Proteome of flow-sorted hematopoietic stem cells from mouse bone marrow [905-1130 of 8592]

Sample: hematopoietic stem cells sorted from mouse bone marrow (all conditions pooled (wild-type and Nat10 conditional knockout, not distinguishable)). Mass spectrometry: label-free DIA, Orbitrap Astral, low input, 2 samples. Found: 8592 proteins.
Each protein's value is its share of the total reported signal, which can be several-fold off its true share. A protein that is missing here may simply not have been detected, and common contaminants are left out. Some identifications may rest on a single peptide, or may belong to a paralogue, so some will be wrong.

rank	gene	accession	description	share (%)	found in
905	Vps4b	P46467	Vacuolar protein sorting-associated protein 4B	0.023	2/2
906	Epb41	P48193	Protein 4.1	0.023	2/2
907	Fgb	Q8K0E8	Fibrinogen beta chain	0.023	2/2
908	Wars1	P32921	Tryptophan--tRNA ligase, cytoplasmic	0.023	2/2
909	Smu1	Q3UKJ7	WD40 repeat-containing protein SMU1	0.023	2/2
910	Cse1l	Q9ERK4	Exportin-2	0.022	2/2
911	Csk	P41241	Tyrosine-protein kinase CSK	0.022	2/2
912	G3bp1	P97855	Ras GTPase-activating protein-binding protein 1	0.022	2/2
913	Snx6	Q6P8X1	Sorting nexin-6	0.022	2/2
914	Adgrg1	Q8K209	Adhesion G-protein coupled receptor G1	0.022	2/2
915	Eif3g	Q9Z1D1	Eukaryotic translation initiation factor 3 subunit G	0.022	2/2
916	Sart1	Q9Z315	U4/U6.U5 tri-snRNP-associated protein 1	0.022	2/2
917	Arhgap1	Q5FWK3	Rho GTPase-activating protein 1	0.022	2/2
918	Mbnl1	Q9JKP5	Muscleblind-like protein 1	0.022	2/2
919	Slc3a2	P10852	Amino acid transporter heavy chain SLC3A2	0.022	2/2
920	Psmc4	P54775	26S proteasome regulatory subunit 6B	0.022	2/2
921	Pelp1	Q9DBD5	Proline-, glutamic acid- and leucine-rich protein 1	0.022	2/2
922	Acot9	Q9R0X4	Acyl-coenzyme A thioesterase 9, mitochondrial	0.022	2/2
923	U2surp	Q6NV83	U2 snRNP-associated SURP motif-containing protein	0.022	2/2
924	Gns	Q8BFR4	N-acetylglucosamine-6-sulfatase	0.022	2/2
925	Ssr1	Q9CY50	Translocon-associated protein subunit alpha	0.022	2/2
926	Lrpprc	Q6PB66	Leucine-rich PPR motif-containing protein, mitochondrial	0.022	2/2
927	Kars1	Q99MN1	Lysine--tRNA ligase	0.022	2/2
928	Bmp6	P20722	Bone morphogenetic protein 6	0.022	2/2
929	Rps27l	Q6ZWY3	Small ribosomal subunit protein eS27-like	0.022	2/2
930	Prep	Q9QUR6	Prolyl endopeptidase	0.022	2/2
931	Bzw1	Q9CQC6	eIF5-mimic protein 2	0.022	2/2
932	Gars1	Q9CZD3	Glycine--tRNA ligase	0.022	2/2
933	Mmrn1	B2RPV6	Multimerin-1	0.022	2/2
934	Colgalt1	Q8K297	Procollagen galactosyltransferase 1	0.022	2/2
935	S100a11	P50543	Protein S100-A11	0.022	2/2
936	Gps1	Q99LD4	COP9 signalosome complex subunit 1	0.022	2/2
937	Ncoa5	Q91W39	Nuclear receptor coactivator 5	0.022	2/2
938	Srm	Q64674	Spermidine synthase	0.022	2/2
939	Hmgn5	Q9JL35	High mobility group nucleosome-binding domain-containing protein 5	0.022	2/2
940	Upf1	Q9EPU0	Regulator of nonsense transcripts 1	0.022	2/2
941	Usp7	Q6A4J8	Ubiquitin carboxyl-terminal hydrolase 7	0.022	2/2
942	Sec23b	Q9D662	Protein transport protein Sec23B	0.022	2/2
943	Gls	D3Z7P3	Glutaminase kidney isoform, mitochondrial	0.022	2/2
944	Tecr	Q9CY27	Very-long-chain enoyl-CoA reductase	0.022	2/2
945	Casp3	P70677	Caspase-3	0.022	2/2
946	Aldh7a1	Q9DBF1	Alpha-aminoadipic semialdehyde dehydrogenase	0.022	2/2
947	Smarce1	O54941	SWI/SNF-related matrix-associated actin-dependent regulator of chromatin subfamily E member 1	0.021	2/2
948	Ngp	O08692	Neutrophilic granule protein	0.021	2/2
949	Mydgf	Q9CPT4	Myeloid-derived growth factor	0.021	2/2
950	Iqgap2	Q3UQ44	Ras GTPase-activating-like protein IQGAP2	0.021	2/2
951	Nsun2	Q1HFZ0	RNA cytosine C(5)-methyltransferase NSUN2	0.021	2/2
952	Hdlbp	Q8VDJ3	Vigilin	0.021	2/2
953	Yars1	Q91WQ3	Tyrosine--tRNA ligase, cytoplasmic	0.021	2/2
954	Stx7	O70439	Syntaxin-7	0.021	2/2
955	Tm9sf3	Q9ET30	Transmembrane 9 superfamily member 3	0.021	2/2
956	Pgam2	O70250	Phosphoglycerate mutase 2	0.021	2/2
957	Rbp1	Q00915	Retinol-binding protein 1	0.021	2/2
958	Ptgs1	P22437	Prostaglandin G/H synthase 1	0.021	2/2
959	Cpne1	Q8C166	Copine-1	0.021	2/2
960	Emc1	Q8C7X2	ER membrane protein complex subunit 1	0.021	2/2
961	Prpf3	Q922U1	U4/U6 small nuclear ribonucleoprotein Prp3	0.021	2/2
962	Maoa	Q64133	Amine oxidase [flavin-containing] A	0.021	2/2
963	Elmo1	Q8BPU7	Engulfment and cell motility protein 1	0.021	2/2
964	Arhgef2	Q60875	Rho guanine nucleotide exchange factor 2	0.021	2/2
965	Rnmt	Q9D0L8	mRNA cap guanine-N(7) methyltransferase	0.021	2/2
966	Gstm1	P10649	Glutathione S-transferase Mu 1	0.021	2/2
967	Nampt	Q99KQ4	Nicotinamide phosphoribosyltransferase	0.021	2/2
968	Rpl39	P62892	Large ribosomal subunit protein eL39	0.021	2/2
969	Gabbr1	Q9WV18	Gamma-aminobutyric acid type B receptor subunit 1	0.021	2/2
970	Aprt	P08030	Adenine phosphoribosyltransferase	0.021	2/2
971	Git2	Q9JLQ2	ARF GTPase-activating protein GIT2	0.021	2/2
972	Rpl38	Q9JJI8	Large ribosomal subunit protein eL38	0.021	2/2
973	Farsa	Q8C0C7	Phenylalanine--tRNA ligase alpha subunit	0.021	2/2
974	Ndufb3	Q9CQZ6	NADH dehydrogenase [ubiquinone] 1 beta subcomplex subunit 3	0.021	2/2
975	Ddx6	P54823	Probable ATP-dependent RNA helicase DDX6	0.021	2/2
976	Wdr43	Q6ZQL4	WD repeat-containing protein 43	0.021	2/2
977	Acyp1	P56376	Acylphosphatase-1	0.021	2/2
978	U2af2	P26369	Splicing factor U2AF 65 kDa subunit	0.021	2/2
979	Hspa1b/Hspa1a	P17879	Heat shock 70 kDa protein 1B	0.021	2/2
980	Nup88	Q8CEC0	Nuclear pore complex protein Nup88	0.021	2/2
981	Arhgdib	Q61599	Rho GDP-dissociation inhibitor 2	0.021	2/2
982	Surf4	Q64310	Surfeit locus protein 4	0.021	2/2
983	Nutf2	P61971	Nuclear transport factor 2	0.021	2/2
984	Vrk1	Q80X41	Serine/threonine-protein kinase VRK1	0.021	2/2
985	Ndufs4	Q9CXZ1	NADH dehydrogenase [ubiquinone] iron-sulfur protein 4, mitochondrial	0.02	2/2
986	Cavin2	Q63918	Caveolae-associated protein 2	0.02	2/2
987	Aldh4a1	Q8CHT0	Delta-1-pyrroline-5-carboxylate dehydrogenase, mitochondrial	0.02	2/2
988	Tcerg1	Q8CGF7	Transcription elongation regulator 1	0.02	2/2
989	Pcyt1a	P49586	Choline-phosphate cytidylyltransferase A	0.02	2/2
990	Srsf2	Q62093	Serine/arginine-rich splicing factor 2	0.02	2/2
991	Plgrkt	Q9D3P8	Plasminogen receptor (KT)	0.02	2/2
992	Vcl	Q64727	Vinculin	0.02	2/2
993	Ckb	Q04447	Creatine kinase B-type	0.02	2/2
994	Hcls1	P49710	Hematopoietic lineage cell-specific protein	0.02	2/2
995	Fkbp11	Q9D1M7	Peptidyl-prolyl cis-trans isomerase FKBP11	0.02	2/2
996	Glrx3	Q9CQM9	Glutaredoxin-3	0.02	2/2
997	Tmsb10	Q6ZWY8	Thymosin beta-10	0.02	2/2
998	Plpp3	Q99JY8	Phospholipid phosphatase 3	0.02	2/2
999	Acta1	P68134	Actin, alpha skeletal muscle	0.02	2/2
1000	Cttn	Q60598	Src substrate cortactin	0.02	2/2
1001	Iars1	Q8BU30	Isoleucine--tRNA ligase, cytoplasmic	0.02	2/2
1002	Nup133	Q8R0G9	Nuclear pore complex protein Nup133	0.02	2/2
1003	Maob	Q8BW75	Amine oxidase [flavin-containing] B	0.02	2/2
1004	Itpr3	P70227	Inositol 1,4,5-trisphosphate-gated calcium channel ITPR3	0.02	2/2
1005	Mtrex	Q9CZU3	Exosome RNA helicase MTR4	0.02	2/2
1006	Gstk1	Q9DCM2	Glutathione S-transferase kappa 1	0.02	2/2
1007	Fasn	P19096	Fatty acid synthase	0.02	2/2
1008	Rfc4	Q99J62	Replication factor C subunit 4	0.02	2/2
1009	Sting1	Q3TBT3	Stimulator of interferon genes protein	0.02	2/2
1010	Hnrnpll	Q921F4	Heterogeneous nuclear ribonucleoprotein L-like	0.02	2/2
1011	Pcyox1	Q9CQF9	Prenylcysteine oxidase 1	0.02	2/2
1012	Dnajc3	Q91YW3	DnaJ homolog subfamily C member 3	0.02	2/2
1013	Kpna4	O35343	Importin subunit alpha-3	0.02	2/2
1014	Lonp1	Q8CGK3	Lon protease homolog, mitochondrial	0.02	2/2
1015	Grpel1	Q99LP6	GrpE protein homolog 1, mitochondrial	0.02	2/2
1016	Dpp3	Q99KK7	Dipeptidyl peptidase 3	0.02	2/2
1017	Txndc5	Q91W90	Thioredoxin domain-containing protein 5	0.02	2/2
1018	Rer1	Q9CQU3	Protein RER1	0.02	2/2
1019	Snrpd1	P62315	Small nuclear ribonucleoprotein Sm D1	0.02	2/2
1020	Actr2	P61161	Actin-related protein 2	0.02	2/2
1021	Echs1	Q8BH95	Enoyl-CoA hydratase, mitochondrial	0.02	2/2
1022	Nxf1	Q99JX7	Nuclear RNA export factor 1	0.02	2/2
1023	Pgam1	Q9DBJ1	Phosphoglycerate mutase 1	0.02	2/2
1024	Plp2	Q9R1Q7	Proteolipid protein 2	0.02	2/2
1025	Man2a1	P27046	Alpha-mannosidase 2	0.02	2/2
1026	Eci2	Q9WUR2	Enoyl-CoA delta isomerase 2	0.02	2/2
1027	Nipsnap2	O55126	Protein NipSnap homolog 2	0.02	2/2
1028	Lars1	Q8BMJ2	Leucine--tRNA ligase, cytoplasmic	0.02	2/2
1029	Nup214	Q80U93	Nuclear pore complex protein Nup214	0.02	2/2
1030	Ppp1r7	Q3UM45	Protein phosphatase 1 regulatory subunit 7	0.02	2/2
1031	Emc2	Q9CRD2	ER membrane protein complex subunit 2	0.02	2/2
1032	Slc25a24	Q8BMD8	Mitochondrial adenyl nucleotide antiporter SLC25A24	0.02	2/2
1033	Umps	P13439	Uridine 5'-monophosphate synthase	0.02	2/2
1034	Ndufb11	O09111	NADH dehydrogenase [ubiquinone] 1 beta subcomplex subunit 11, mitochondrial	0.019	2/2
1035	Mrps23	Q8VE22	Small ribosomal subunit protein mS23	0.019	2/2
1036	Scarb2	O35114	Lysosome membrane protein 2	0.019	2/2
1037	Myef2	Q8C854	Myelin expression factor 2	0.019	2/2
1038	Adh5	P28474	Alcohol dehydrogenase class-3	0.019	2/2
1039	Pdcd6ip	Q9WU78	Programmed cell death 6-interacting protein	0.019	2/2
1040	Aars1	Q8BGQ7	Alanine--tRNA ligase, cytoplasmic	0.019	2/2
1041	Adk	P55264	Adenosine kinase	0.019	2/2
1042	Copz1	P61924	Coatomer subunit zeta-1	0.019	2/2
1043	Eif3h	Q91WK2	Eukaryotic translation initiation factor 3 subunit H	0.019	2/2
1044	Mki67	E9PVX6	Proliferation marker protein Ki-67	0.019	2/2
1045	Timm50	Q9D880	Mitochondrial import inner membrane translocase subunit TIM50	0.019	2/2
1046	Xrn2	Q9DBR1	5'-3' exoribonuclease 2	0.019	2/2
1047	Flot1	O08917	Flotillin-1	0.019	2/2
1048	Ctnnd1	P30999	Catenin delta-1	0.019	2/2
1049	Otub1	Q7TQI3	Ubiquitin thioesterase OTUB1	0.019	2/2
1050	Ndufv2	Q9D6J6	NADH dehydrogenase [ubiquinone] flavoprotein 2, mitochondrial	0.019	2/2
1051	Dpf2	Q61103	Zinc finger protein ubi-d4	0.019	2/2
1052	Ppm1g	Q61074	Protein phosphatase 1G	0.019	2/2
1053	Gp1ba	O35930	Platelet glycoprotein Ib alpha chain	0.019	2/2
1054	Rab27a	Q9ERI2	Ras-related protein Rab-27A	0.019	2/2
1055	Ndufb4	Q9CQC7	NADH dehydrogenase [ubiquinone] 1 beta subcomplex subunit 4	0.019	2/2
1056	Copb1	Q9JIF7	Coatomer subunit beta	0.019	2/2
1057	Eif2s2	Q99L45	Eukaryotic translation initiation factor 2 subunit 2	0.019	2/2
1058	Plrg1	Q922V4	Pleiotropic regulator 1	0.019	2/2
1059	Inpp5d	Q9ES52	Phosphatidylinositol 3,4,5-trisphosphate 5-phosphatase 1	0.019	2/2
1060	Tjp1	P39447	Tight junction protein 1	0.019	2/2
1061	Dock2	Q8C3J5	Dedicator of cytokinesis protein 2	0.019	2/2
1062	Mat2b	Q99LB6	Methionine adenosyltransferase 2 subunit beta	0.019	2/2
1063	Qars1	Q8BML9	Glutamine--tRNA ligase	0.019	2/2
1064	Pgm1	Q9D0F9	Phosphoglucomutase-1	0.019	2/2
1065	Vapb	Q9QY76	Vesicle-associated membrane protein-associated protein B	0.019	2/2
1066	Tpsb2	P21845	Tryptase beta-2	0.019	1/2
1067	Lnpep	Q8C129	Leucyl-cystinyl aminopeptidase	0.019	2/2
1068	Pdap1	Q3UHX2	28 kDa heat- and acid-stable phosphoprotein	0.019	2/2
1069	Ctla2a	P12399	Protein CTLA-2-alpha	0.019	2/2
1070	Cmas	Q99KK2	N-acylneuraminate cytidylyltransferase	0.019	2/2
1071	Dnm2	P39054	Dynamin-2	0.019	2/2
1072	Mtap	Q9CQ65	S-methyl-5'-thioadenosine phosphorylase	0.019	2/2
1073	Nedd4l	Q8CFI0	E3 ubiquitin-protein ligase NEDD4-like	0.019	2/2
1074	Vps26a	P40336	Vacuolar protein sorting-associated protein 26A	0.019	2/2
1075	Rps6ka1	P18653	Ribosomal protein S6 kinase alpha-1	0.019	2/2
1076	Ahctf1	Q8CJF7	Protein ELYS	0.019	2/2
1077	Me2	Q99KE1	NAD-dependent malic enzyme, mitochondrial	0.019	2/2
1078	Emc4	Q9CZX9	ER membrane protein complex subunit 4	0.019	2/2
1079	Atp1b3	P97370	Sodium/potassium-transporting ATPase subunit beta-3	0.019	2/2
1080	Faf2	Q3TDN2	FAS-associated factor 2	0.019	2/2
1081	Ctsb	P10605	Cathepsin B	0.019	2/2
1082	Efhd2	Q9D8Y0	EF-hand domain-containing protein D2	0.018	2/2
1083	Nup85	Q8R480	Nuclear pore complex protein Nup85	0.018	2/2
1084	Sult1a1	P52840	Sulfotransferase 1A1	0.018	2/2
1085	Treml1	Q8K558	Trem-like transcript 1 protein	0.018	2/2
1086	Mavs	Q8VCF0	Mitochondrial antiviral-signaling protein	0.018	2/2
1087	Stk26	Q99JT2	Serine/threonine-protein kinase 26	0.018	2/2
1088	Csrp1	P97315	Cysteine and glycine-rich protein 1	0.018	2/2
1089	Dnm1l	Q8K1M6	Dynamin-1-like protein	0.018	2/2
1090	Pdcd5	P56812	Programmed cell death protein 5	0.018	2/2
1091	Nedd8	P29595	Ubiquitin-like protein NEDD8	0.018	2/2
1092	Trmt112	Q9DCG9	Multifunctional methyltransferase subunit TRM112-like protein	0.018	2/2
1093	Nup35	Q8R4R6	Nucleoporin NUP35	0.018	2/2
1094	Aqr	Q8CFQ3	RNA helicase aquarius	0.018	2/2
1095	Cxcl12	P40224	Stromal cell-derived factor 1	0.018	2/2
1096	Nup43	P59235	Nucleoporin Nup43	0.018	2/2
1097	Iars2	Q8BIJ6	Isoleucine--tRNA ligase, mitochondrial	0.018	2/2
1098	Ctnna1	P26231	Catenin alpha-1	0.018	2/2
1099	Adnp	Q9Z103	Activity-dependent neuroprotector homeobox protein	0.018	2/2
1100	Specc1l	Q2KN98	Cytospin-A	0.018	2/2
1101	Abcb7	Q61102	Iron-sulfur clusters transporter ABCB7, mitochondrial	0.018	2/2
1102	Rfc5	Q9D0F6	Replication factor C subunit 5	0.018	2/2
1103	Gatd3	Q9D172	Glutamine amidotransferase-like class 1 domain-containing protein 3, mitochondrial	0.018	2/2
1104	Rras	P10833	Ras-related protein R-Ras	0.018	2/2
1105	Vma21	Q78T54	Vacuolar ATPase assembly integral membrane protein Vma21	0.018	2/2
1106	Snx9	Q91VH2	Sorting nexin-9	0.018	2/2
1107	Lrpap1	P55302	Alpha-2-macroglobulin receptor-associated protein	0.018	2/2
1108	Apoe	P08226	Apolipoprotein E	0.018	2/2
1109	Psmd8	Q9CX56	26S proteasome non-ATPase regulatory subunit 8	0.018	2/2
1110	Ncln	Q8VCM8	BOS complex subunit NCLN	0.018	2/2
1111	Bnip1	Q6QD59	Vesicle transport protein SEC20	0.018	2/2
1112	Tars1	Q9D0R2	Threonine--tRNA ligase 1, cytoplasmic	0.018	2/2
1113	Nup160	Q9Z0W3	Nuclear pore complex protein Nup160	0.018	2/2
1114	Ociad1	Q9CRD0	OCIA domain-containing protein 1	0.018	2/2
1115	Get3	O54984	ATPase GET3	0.018	2/2
1116	Cmtm6	Q9CZ69	CKLF-like MARVEL transmembrane domain-containing protein 6	0.018	2/2
1117	Septin11	Q8C1B7	Septin-11	0.018	2/2
1118	Cops4	O88544	COP9 signalosome complex subunit 4	0.018	2/2
1119	Mtarc2	Q922Q1	Mitochondrial amidoxime reducing component 2	0.018	2/2
1120	Slfn5	Q8CBA2	Schlafen family member 5	0.018	2/2
1121	Hint2	Q9D0S9	Adenosine 5'-monophosphoramidase HINT2	0.018	2/2
1122	Agk	Q9ESW4	Acylglycerol kinase, mitochondrial	0.018	2/2
1123	Rbm10	Q99KG3	RNA-binding protein 10	0.018	2/2
1124	Blvrb	Q923D2	Flavin reductase (NADPH)	0.018	2/2
1125	Pdcd10	Q8VE70	Programmed cell death protein 10	0.018	2/2
1126	Ddx42	Q810A7	ATP-dependent RNA helicase DDX42	0.018	2/2
1127	Abcg2	Q7TMS5	Broad substrate specificity ATP-binding cassette transporter ABCG2	0.018	2/2
1128	Mob1b/Mob1a	Q8BPB0	MOB kinase activator 1B	0.018	2/2
1129	Npepps	Q11011	Puromycin-sensitive aminopeptidase	0.018	2/2
1130	Pccb	Q99MN9	Propionyl-CoA carboxylase beta chain, mitochondrial	0.018	2/2